**Zea mays Putative cinnamyl alcohol dehydrogenase 6 (LOC100272868) [B4FR97]**

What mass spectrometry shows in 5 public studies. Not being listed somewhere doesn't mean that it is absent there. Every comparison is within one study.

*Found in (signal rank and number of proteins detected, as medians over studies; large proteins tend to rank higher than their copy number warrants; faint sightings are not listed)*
root (Zea mays with Herbaspirillum seropedicae); #270 of 1000 (1 study)
root; #450 of 1600 (2 studies, 360 to 540)

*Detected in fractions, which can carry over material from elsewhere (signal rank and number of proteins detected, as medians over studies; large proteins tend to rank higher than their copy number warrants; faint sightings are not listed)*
root apoplast, apoplastic fluid; #51 of 1200 (1 study)

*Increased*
roots of greenhouse-grown maize plants inoculated with Andropogon virginicus soil rhizobiota; live vs autoclaved Andropogon inoculum, both under ambient moisture: 18× (n=3)
roots of popcorn inbred line L80 (low nitrogen use efficiency) at V6 stage; low nitrogen (10% N) vs high nitrogen (100% N): 3.5× (n=3)